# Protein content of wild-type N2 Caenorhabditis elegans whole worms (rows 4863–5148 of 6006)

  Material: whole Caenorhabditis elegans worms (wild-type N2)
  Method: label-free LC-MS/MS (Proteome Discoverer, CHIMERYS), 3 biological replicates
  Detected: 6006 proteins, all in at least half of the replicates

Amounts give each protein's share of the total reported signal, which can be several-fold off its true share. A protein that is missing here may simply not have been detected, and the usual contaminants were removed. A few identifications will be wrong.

| gene name | protein | share (ppm) | found in |
| --- | --- | --- | --- |
| kbp-2 | KNL (Kinetochore null) Binding Protein | 2.2 | 3/3 |
| soap-1 | Sorting Of Apical Proteins | 2.2 | 3/3 |
| CELE_Y45G5AM.3 | FBA_2 domain-containing protein | 2.2 | 2/3 |
| C44C1.1 | G protein-coupled receptor | 2.2 | 3/3 |
| syp-3 | Synaptonemal complex protein 3 | 2.2 | 3/3 |
| C13B7.6 | Uncharacterized protein | 2.2 | 3/3 |
| cec-6 | Chromo domain-containing protein | 2.2 | 3/3 |
| CELE_Y106G6H.1 | Saposin B-type domain-containing protein | 2.2 | 3/3 |
| scc-1 | Sister chromatid cohesion protein 1 | 2.2 | 3/3 |
| fbxc-50 | F-box C protein | 2.2 | 3/3 |
| CELE_Y46D2A.2 | CUB_2 domain-containing protein | 2.2 | 3/3 |
| snb-2 | V-SNARE coiled-coil homology domain-containing protein | 2.2 | 3/3 |
| C16A11.2 | Coiled-coil domain-containing protein 93 | 2.2 | 3/3 |
| pis-1 | PIS (Pax-2, IA-1/6, Smad-2 interacting protein) homolog | 2.2 | 3/3 |
| CELE_F44E5.4 | Heat shock protein 70 | 2.2 | 3/3 |
| C23G10.7 | Probable tRNA (uracil-O(2)-)-methyltransferase | 2.2 | 3/3 |
| rilp-1 | RILP (Rab7-Interacting Lysosomal Protein) homolog | 2.2 | 3/3 |
| tin-13 | Mitochondrial import inner membrane translocase subunit tim-13 | 2.2 | 3/3 |
| cec-10 | Chromo domain-containing protein | 2.2 | 3/3 |
| CELE_F17H10.1 | GPI inositol-deacylase | 2.2 | 3/3 |
| dnj-8 | DnaJ homolog subfamily C member 16 | 2.2 | 3/3 |
| CELE_T16G12.6 | Xpo1 domain-containing protein | 2.2 | 3/3 |
| CELE_F52G2.3 | RSD-2 domain-containing protein | 2.2 | 3/3 |
| moc-3 | Adenylyltransferase and sulfurtransferase MOCS3 | 2.2 | 3/3 |
| C13F10.5 | SAYSvFN domain-containing protein | 2.2 | 2/3 |
| CELE_F54B3.1 | Folliculin | 2.2 | 3/3 |
| parn-2 | PARN (Poly(A)-specific RiboNuclease) homolog | 2.2 | 3/3 |
| C24B5.4 | DUF1907 domain-containing protein | 2.2 | 3/3 |
| CELE_F20D12.2 | PCI domain-containing protein | 2.2 | 3/3 |
| CELE_ZK1025.3 | Methyltransf_21 domain-containing protein | 2.2 | 3/3 |
| CELE_F53C11.1 | CUB_2 domain-containing protein | 2.2 | 3/3 |
| hrdl-1 | E3 ubiquitin-protein ligase hrd-like protein 1 | 2.2 | 2/3 |
| lin-28 | Protein lin-28 | 2.2 | 2/3 |
| smu-2 | Smu-2 suppressor of mec-8 and unc-52 protein | 2.1 | 3/3 |
| gck-4 | Protein kinase domain-containing protein | 2.1 | 3/3 |
| die-1 | C2H2-type domain-containing protein | 2.1 | 3/3 |
| ucp-4 | UnCoupling Protein (Mitochondrial substrate carrier) | 2.1 | 3/3 |
| C01G8.1 | Uncharacterized protein | 2.1 | 3/3 |
| C24H11.5 | Gem-associated protein 7 | 2.1 | 2/3 |
| ttr-53 | TransThyretin-Related family domain | 2.1 | 3/3 |
| CELE_W03F11.4 | Protein-tyrosine-phosphatase | 2.1 | 3/3 |
| qua-1 | Protein qua-1 | 2.1 | 3/3 |
| ari-1.1 | E3 ubiquitin-protein ligase ari-1.1 | 2.1 | 3/3 |
| cyb-2.2 | Cyclin N-terminal domain-containing protein | 2.1 | 3/3 |
| CELE_R13D11.4 | N-acetyltransferase domain-containing protein | 2.1 | 3/3 |
| pcaf-1 | histone acetyltransferase | 2.1 | 3/3 |
| prx-10 | Tryptophan--tRNA ligase, mitochondrial | 2.1 | 3/3 |
| samt-1 | Major facilitator superfamily domain-containing protein 5 | 2.1 | 3/3 |
| bmy-1 | Boca/MESD chaperone for YWTD beta-propeller-EGF | 2.1 | 3/3 |
| lin-15B | Protein lin-15B | 2.1 | 3/3 |
| mcu-1 | Calcium uniporter protein, mitochondrial | 2.1 | 3/3 |
| exl-1 | Chloride intracellular channel exl-1 | 2.1 | 3/3 |
| CELE_M01H9.3 | Expressed conserved protein | 2.1 | 3/3 |
| kin-20 | Casein kinase I isoform delta | 2.1 | 3/3 |
| unc-104 | Kinesin-like protein unc-104 | 2.1 | 3/3 |
| CELE_F35A5.1 | Titin-like | 2.1 | 3/3 |
| CELE_Y34B4A.7 | Methyltransferase-like protein 13 | 2.1 | 3/3 |
| CELE_F19C7.2 | Serine protease K12H4.7 | 2.1 | 3/3 |
| C18D11.3 | Fcf2 domain-containing protein | 2.1 | 3/3 |
| pigx-1 | PhosphatidylInositol Glycan anchor biosynthesis class X | 2 | 3/3 |
| lsy-2 | Zinc finger protein lsy-2 | 2 | 3/3 |
| CELE_Y72A10A.1 | F-box domain-containing protein | 2 | 3/3 |
| CELE_F57B7.2 | SCP domain-containing protein | 2 | 3/3 |
| swd-2.1 | WD_REPEATS_REGION domain-containing protein | 2 | 2/3 |
| CELE_Y53G8B.2 | Acyltransferase | 2 | 3/3 |
| acox-1.4 | Acyl-coenzyme A oxidase acox-1.4 | 2 | 3/3 |
| tyr-2 | TYRosinase | 2 | 3/3 |
| puf-6 | Pumilio domain-containing protein 6 | 2 | 3/3 |
| aat-1 | Amino Acid Transporter | 2 | 3/3 |
| C18H9.6 | Uncharacterized protein C18H9.6 | 2 | 3/3 |
| mnat-1 | CDK-activating kinase assembly factor MAT1 | 2 | 3/3 |
| C42D8.1 | MARVEL domain-containing protein | 2 | 3/3 |
| strm-1 | Sterol 4-C-methyltransferase strm-1 | 2 | 2/3 |
| tmem-135 | Transmembrane protein 135 homolog | 2 | 2/3 |
| grl-7 | Ground-like domain-containing protein | 2 | 2/3 |
| mrps-11 | Mitochondrial Ribosomal Protein, Small | 2 | 3/3 |
| unc-98 | Zinc finger protein unc-98 | 2 | 3/3 |
| F54C8.6 | Uncharacterized protein F54C8.6 | 2 | 3/3 |
| paf-2 | Platelet-activating factor acetylhydrolase homolog 2 | 2 | 3/3 |
| lonp-2 | Lon protease homolog 2, peroxisomal | 2 | 3/3 |
| glo-4 | X-linked retinitis pigmentosa GTPase regulator homolog | 2 | 3/3 |
| vhp-1 | protein-tyrosine-phosphatase | 2 | 2/3 |
| CELE_R11D1.10 | FYVE-type domain-containing protein | 2 | 3/3 |
| tmem-208 | Transmembrane protein 208 | 2 | 3/3 |
| galt-1 | Beta-1,4-galactosyltransferase galt-1 | 2 | 3/3 |
| tftc-3 | Transcription Factor ThreeC subunit (GTF3C homolog) | 2 | 3/3 |
| algn-3 | Asparagine Linked Glycosylation (ALG) homolog, Nematode | 2 | 3/3 |
| syx-16 | t-SNARE coiled-coil homology domain-containing protein | 2 | 2/3 |
| CELE_F43G9.4 | PWWP domain-containing protein | 2 | 3/3 |
| CELE_F09E5.11 | Transmembrane protein 199 | 2 | 3/3 |
| F13B12.4 | Putative pyridoxal-phosphate dependent protein F13B12.4 | 2 | 3/3 |
| CELE_D1086.1 | DUF19 domain-containing protein | 2 | 2/3 |
| lip-1 | Dual specificity protein phosphatase lip-1 | 2 | 3/3 |
| arl-5 | ADP-ribosylation factor-like protein 5 | 2 | 3/3 |
| coa-3 | Cytochrome c oxidase assembly factor 3 | 2 | 3/3 |
| psf-3 | DNA replication complex GINS protein PSF3 | 2 | 3/3 |
| pot-2 | Protection of telomeres homolog 2 | 1.9 | 3/3 |
| CELE_F47B8.8 | Peptidase_M1_N domain-containing protein | 1.9 | 3/3 |
| CELE_K09E4.3 | Methyltransf_11 domain-containing protein | 1.9 | 3/3 |
| ttr-54 | TransThyretin-Related family domain | 1.9 | 3/3 |
| CELE_Y94H6A.12 | aminoacyl-tRNA hydrolase | 1.9 | 3/3 |
| suco-1 | SUN domain-containing protein | 1.9 | 3/3 |
| wve-1 | Wiskott-Aldrich syndrome protein family member | 1.9 | 3/3 |
| CELE_T16G1.6 | CHK domain-containing protein | 1.9 | 3/3 |
| sqv-2 | Beta-1,3-galactosyltransferase sqv-2 | 1.9 | 3/3 |
| pqn-20 | Prion-like-(Q/N-rich)-domain-bearing protein | 1.9 | 2/3 |
| dhhc-3 | Palmitoyltransferase | 1.9 | 2/3 |
| zipt-11 | Zrt (ZRT), Irt- (IRT-) like Protein Transporter | 1.9 | 3/3 |
| epg-2 | Ectopic P granules protein 2 | 1.9 | 3/3 |
| cit-1.1 | Cyclin-T1.1 | 1.9 | 3/3 |
| sdpn-1 | SynDaPiN (Synaptic dynamin binding protein) homolog | 1.9 | 3/3 |
| B0281.3 | RING-type domain-containing protein | 1.9 | 3/3 |
| H14A12.3 | Protein rogdi homolog | 1.9 | 3/3 |
| sde-2 | Replication stress response regulator SDE2 | 1.9 | 3/3 |
| ekl-5 | E3 ubiquitin-protein ligase | 1.9 | 3/3 |
| trxr-2 | Probable glutathione reductase 2 | 1.9 | 3/3 |
| ZK858.5 | TM2 domain-containing protein ZK858.5 | 1.9 | 3/3 |
| C25H3.17 | PET117 cytochrome c oxidase chaperone | 1.9 | 3/3 |
| ZK512.8 | Uncharacterized protein ZK512.8 | 1.9 | 3/3 |
| rimb-1 | RIM Binding protein | 1.9 | 3/3 |
| CELE_ZC374.2 | Protein-tyrosine-phosphatase | 1.9 | 3/3 |
| saeg-2 | Suppressor of activated egl-4 protein 2 | 1.9 | 3/3 |
| CELE_T23G7.2 | Metallophos domain-containing protein | 1.9 | 3/3 |
| B0207.6 | GPN-loop GTPase 2 | 1.9 | 3/3 |
| CELE_H18N23.2 | Protein phosphatase 1 regulatory subunit | 1.9 | 3/3 |
| CELE_F48A11.4 | F-box domain-containing protein | 1.9 | 3/3 |
| CELE_F07H5.10 | Decapping nuclease | 1.9 | 3/3 |
| C25H3.14 | 4HBT domain-containing protein | 1.9 | 3/3 |
| trpp-5 | Trafficking protein particle complex subunit 5 | 1.9 | 3/3 |
| C27A7.6 | MFS domain-containing protein | 1.8 | 3/3 |
| slc-25a18.2 | SLC (SoLute Carrier) homolog | 1.8 | 3/3 |
| brf-1 | B-related factor 1 | 1.8 | 3/3 |
| nhr-119 | Nuclear Hormone Receptor family | 1.8 | 3/3 |
| pmlr-1 | FHA domain-containing protein | 1.8 | 3/3 |
| CELE_Y41E3.1 | Sulfatase domain-containing protein | 1.8 | 3/3 |
| CELE_F15B9.8 | Beta/gamma crystallin 'Greek key' domain-containing protein | 1.8 | 3/3 |
| C15C7.4 | Activin_recp domain-containing protein | 1.8 | 3/3 |
| CELE_K09F5.6 | Protein tincar | 1.8 | 3/3 |
| snt-2 | Synaptotagmin 2 | 1.8 | 3/3 |
| cha-1 | Choline O-acetyltransferase | 1.8 | 3/3 |
| lpd-3 | FSA_C domain-containing protein | 1.8 | 3/3 |
| CELE_ZK616.3 | CHCH domain-containing protein | 1.8 | 3/3 |
| coq-4 | Ubiquinone biosynthesis protein coq-4, mitochondrial | 1.8 | 3/3 |
| K10D2.5 | Uncharacterized protein K10D2.5 | 1.8 | 3/3 |
| CELE_K04G7.1 | Integrase_H2C2 domain-containing protein | 1.8 | 3/3 |
| nspg-8 | Nematode Specific Peptide family | 1.8 | 3/3 |
| CELE_R12B2.2 | Golgin-45 | 1.8 | 2/3 |
| CELE_R08B4.3 | Protein yippee-like | 1.8 | 2/3 |
| unc-50 | Protein unc-50 | 1.8 | 3/3 |
| CELE_D2045.8 | BTB domain-containing protein | 1.8 | 3/3 |
| CELE_Y73F8A.26 | Leprecan-like alpha-helical domain-containing protein | 1.8 | 3/3 |
| B0336.13 | Transcription initiation factor IIA small chain homolog | 1.8 | 3/3 |
| metl-5 | rRNA N(6)-adenosine-methyltransferase metl-5 | 1.8 | 3/3 |
| sax-3 | Protein sax-3 | 1.8 | 3/3 |
| C34C12.6 | CRAL-TRIO domain-containing protein C34C12.6 | 1.8 | 3/3 |
| mutd-1 | Biogenesis of lysosome-related organelles complex 1 subunit 5 | 1.8 | 3/3 |
| tads-1 | Replication termination factor 2 | 1.8 | 3/3 |
| CELE_Y106G6D.8 | Activin_recp domain-containing protein | 1.8 | 3/3 |
| col-38 | Cuticle collagen 38 | 1.8 | 2/3 |
| pct-1 | Cyclin-dependent kinase 17 | 1.8 | 3/3 |
| oac-46 | Acyl_transf_3 domain-containing protein | 1.8 | 3/3 |
| CELE_Y67D2.7 | Early ELOngation arrest | 1.8 | 2/3 |
| tbb-6 | Tubulin beta chain | 1.7 | 3/3 |
| CELE_W04E12.7 | Nucleoside-diphosphate kinase | 1.7 | 3/3 |
| CELE_F35F10.6 | DUF2470 domain-containing protein | 1.7 | 2/3 |
| magu-1 | MAGUK family | 1.7 | 3/3 |
| ZK632.12 | Uncharacterized protein ZK632.12 | 1.7 | 2/3 |
| CELE_Y54E5B.2 | WD_REPEATS_REGION domain-containing protein | 1.7 | 3/3 |
| CELE_F02D8.4 | Peptidase_M14 domain-containing protein | 1.7 | 3/3 |
| unc-62 | Homeobox protein unc-62 | 1.7 | 3/3 |
| madf-3 | MADF domain transcription factor | 1.7 | 3/3 |
| CELE_Y75B8A.8 | Mediator of RNA polymerase II transcription subunit 15 | 1.7 | 3/3 |
| pie-1 | Pharynx and intestine in excess protein 1 | 1.7 | 3/3 |
| B0001.7 | Movement protein | 1.7 | 3/3 |
| C25H3.3 | 4HBT domain-containing protein | 1.7 | 3/3 |
| algn-14 | Asparagine Linked Glycosylation (ALG) homolog, Nematode | 1.7 | 3/3 |
| CELE_T09B4.2 | Torsin-1B | 1.7 | 3/3 |
| mus-101 | BRCT domain-containing protein | 1.7 | 3/3 |
| ptr-2 | SSD domain-containing protein | 1.7 | 3/3 |
| C41G11.1 | Metallophos domain-containing protein | 1.7 | 3/3 |
| aph-2 | Nicastrin | 1.7 | 3/3 |
| B0252.3 | Putative transporter B0252.3 | 1.7 | 3/3 |
| tag-321 | Transmembrane protein 65 | 1.7 | 3/3 |
| CELE_Y69A2AR.28 | PEST proteolytic signal-containing nuclear protein | 1.7 | 3/3 |
| ccb-1 | GuKc domain-containing protein | 1.7 | 3/3 |
| nhr-86 | Nuclear hormone receptor family member nhr-86 | 1.7 | 3/3 |
| spdl-1 | Spindly-like protein spdl-1 | 1.7 | 3/3 |
| lst-6 | Lateral Signaling Target | 1.7 | 3/3 |
| mcrs-1 | FHA domain-containing protein | 1.7 | 3/3 |
| CELE_T11B7.5 | Secreted protein | 1.7 | 3/3 |
| C50F4.12 | Transcription termination factor 3, mitochondrial | 1.7 | 3/3 |
| CELE_K07A3.3 | ATP-dependent Clp protease ATP-binding subunit ClpX | 1.7 | 3/3 |
| dph-1 | 2-(3-amino-3-carboxypropyl)histidine synthase subunit 1 | 1.7 | 3/3 |
| F40B5.2 | Putative metallophosphoesterase F40B5.2 | 1.7 | 3/3 |
| C16C8.16 | Ubiquitin-like domain-containing protein | 1.7 | 3/3 |
| mig-15 | Serine/threonine-protein kinase mig-15 | 1.7 | 3/3 |
| gbh-2 | Trimethyllysine dioxygenase, mitochondrial | 1.7 | 2/3 |
| F53B1.2 | Sphingomyelin synthase-related 1 | 1.7 | 3/3 |
| lat-1 | Latrophilin-like protein 1 | 1.7 | 3/3 |
| CELE_F09B9.4 | Uncharacterized protein | 1.7 | 3/3 |
| tif-1A | RNA polymerase I-specific transcription initiation factor tif-1A | 1.7 | 3/3 |
| CELE_ZK1127.13 | Phage tail protein | 1.7 | 3/3 |
| CELE_F13D11.4 | 3Beta_HSD domain-containing protein | 1.6 | 3/3 |
| clec-83 | C-type lectin domain-containing protein | 1.6 | 3/3 |
| CELE_F35F10.1 | PAW domain-containing protein | 1.6 | 3/3 |
| chd-1 | DNA helicase | 1.6 | 3/3 |
| F44E2.9 | Uncharacterized protein F44E2.9 | 1.6 | 3/3 |
| ssup-72 | RNA polymerase II subunit A C-terminal domain phosphatase ssup-72 | 1.6 | 3/3 |
| mef-2 | MEF2 transcription factor homolog | 1.6 | 3/3 |
| trx-2 | Probable thioredoxin-2 | 1.6 | 3/3 |
| rab-21 | Ras-related protein Rab-21 | 1.6 | 3/3 |
| CELE_F10E9.11 | rRNA-processing protein FYV7 | 1.6 | 3/3 |
| cnnm-3 | Metal transporter cnnm-3 | 1.6 | 3/3 |
| chaf-1 | CHromatin Assembly Factor | 1.6 | 3/3 |
| gro-1 | tRNA isopentenyl transferase | 1.6 | 3/3 |
| skr-14 | Skp1-related protein | 1.6 | 3/3 |
| sur-7 | SUppressor of activated let-60 Ras | 1.6 | 3/3 |
| C35A11.4 | MFS domain-containing protein | 1.6 | 3/3 |
| gtf-2e2 | Transcription initiation factor IIE subunit beta | 1.6 | 3/3 |
| C17E7.9 | Uncharacterized protein | 1.6 | 3/3 |
| meg-1 | Protein meg-1 | 1.6 | 3/3 |
| ess-2 | Splicing factor ESS-2 | 1.6 | 3/3 |
| crn-5 | Exosome complex component RRP46 homolog | 1.6 | 3/3 |
| CELE_K05C4.7 | Armadillo repeat-containing protein 1 | 1.6 | 3/3 |
| CELE_K10D3.4 | Kunitz/Bovine pancreatic trypsin inhibitor domain protein | 1.6 | 3/3 |
| C09F5.1 | BRICHOS domain-containing protein C09F5.1 | 1.6 | 3/3 |
| egg-2 | LDL receptor repeat-containing protein egg-2 | 1.6 | 3/3 |
| ttll-15 | Probable tubulin polyglutamylase ttll-15 | 1.6 | 3/3 |
| eat-16 | Regulator of G protein signaling domain protein | 1.6 | 3/3 |
| C56G2.3 | Uncharacterized protein C56G2.3 | 1.6 | 3/3 |
| sqt-3 | Cuticle collagen 1 | 1.6 | 2/3 |
| fbxa-182 | FTH domain-containing protein | 1.6 | 3/3 |
| CELE_T24B8.4 | WH2 domain-containing protein | 1.6 | 3/3 |
| pes-2.1 | F-box domain-containing protein | 1.6 | 3/3 |
| C39E9.12 | SAP domain-containing protein | 1.6 | 3/3 |
| C25A8.5 | Tyrosine-protein kinase | 1.6 | 3/3 |
| ech-3 | Enoyl-CoA Hydratase | 1.6 | 3/3 |
| kin-16 | Receptor-like tyrosine-protein kinase kin-16 | 1.6 | 3/3 |
| prx-12 | Peroxisome assembly protein 12 | 1.6 | 3/3 |
| CELE_Y54G11A.1 | PKD_channel domain-containing protein | 1.6 | 3/3 |
| cyp-36A1 | Probable cytochrome P450 CYP36A1 | 1.6 | 2/3 |
| utx-1 | JmjC domain-containing protein | 1.6 | 3/3 |
| znf-207 | BED-type domain-containing protein | 1.6 | 3/3 |
| tgn-38 | Trans-Golgi Network protein homolog | 1.6 | 2/3 |
| ttr-44 | TransThyretin-Related family domain | 1.6 | 3/3 |
| pifk-1 | PhosphoInositide Four Kinase (PI-4 Kinase) | 1.6 | 3/3 |
| clec-67 | C-type lectin domain-containing protein | 1.6 | 3/3 |
| CELE_Y41D4B.4 | TPR-like protein | 1.6 | 3/3 |
| sams-5 | Probable S-adenosylmethionine synthase 5 | 1.6 | 3/3 |
| wsp-1 | WASP (Actin cytoskeleton modulator) homolog | 1.6 | 3/3 |
| CELE_Y57G11A.2 | WSC domain-containing protein | 1.6 | 3/3 |
| CELE_H43I07.1 | OPA3-like protein CG13603 | 1.6 | 3/3 |
| F35D11.3 | Uncharacterized membrane protein F35D11.3 | 1.6 | 3/3 |
| dhhc-8 | Palmitoyltransferase | 1.6 | 3/3 |
| ugt-30 | UDP-glucuronosyltransferase | 1.6 | 3/3 |
| rbpl-1 | Retinoblastoma Binding Protein Like | 1.6 | 3/3 |
| dhhc-4 | Palmitoyltransferase | 1.6 | 3/3 |
| ceeh-1 | Epoxide hydrolase 1 | 1.6 | 3/3 |
| bath-40 | BTB and MATH domain-containing protein 40 | 1.6 | 3/3 |
| sas-7 | Spindle assembly abnormal protein 7 | 1.6 | 3/3 |
| CELE_T28A11.2 | DUF19 domain-containing protein | 1.6 | 2/3 |
| slc-25a42 | SLC (SoLute Carrier) homolog | 1.6 | 3/3 |
| C07D10.5 | Mab-21 domain-containing protein | 1.6 | 3/3 |
| saeg-1 | Suppressor of activated egl-4 protein 1 | 1.5 | 3/3 |
| tag-53 | Putative protein tag-53 | 1.5 | 3/3 |
| CELE_F40E10.6 | Transmembrane protein 184B | 1.5 | 3/3 |
| CELE_F26G5.1 | Protein TALPID3 | 1.5 | 3/3 |
| hpo-13 | Non-lysosomal glucosylceramidase | 1.5 | 2/3 |
| dod-24 | CUB_2 domain-containing protein | 1.5 | 3/3 |
| clec-222 | C-type LECtin | 1.5 | 3/3 |
| clh-5 | Chloride channel protein | 1.5 | 3/3 |
| CELE_Y23H5B.1 | DUF19 domain-containing protein | 1.5 | 3/3 |
| ZK632.11 | Uncharacterized protein ZK632.11 | 1.5 | 3/3 |
| wdfy-3 | WD40 and FYVE domain protein | 1.5 | 3/3 |
| CELE_K08B12.1 | Lipase_3 domain-containing protein | 1.5 | 3/3 |
| fut-1 | Alpha-(1,3)-fucosyltransferase fut-1 | 1.5 | 3/3 |
| CELE_W02D3.4 | Transmembrane protein 144 | 1.5 | 3/3 |
| bec-1 | Beclin homolog | 1.5 | 3/3 |
| CELE_F19F10.11 | Dimer_Tnp_hAT domain-containing protein | 1.5 | 3/3 |
| mec-15 | F-box/WD repeat-containing protein mec-15 | 1.5 | 3/3 |
| CELE_R08E3.3 | Coiled-coil domain-containing protein 22 homolog | 1.5 | 3/3 |
| lron-2 | ELRR (Extracellular Leucine-Rich Repeat) ONly | 1.5 | 3/3 |
| CELE_ZK287.1 | CRC domain-containing protein | 1.5 | 3/3 |
| CELE_T05B11.4 | Glycosyltransferase family 92 protein | 1.5 | 3/3 |
| clec-146 | C-type lectin domain-containing protein | 1.5 | 3/3 |
| stn-2 | PDZ domain-containing protein | 1.5 | 3/3 |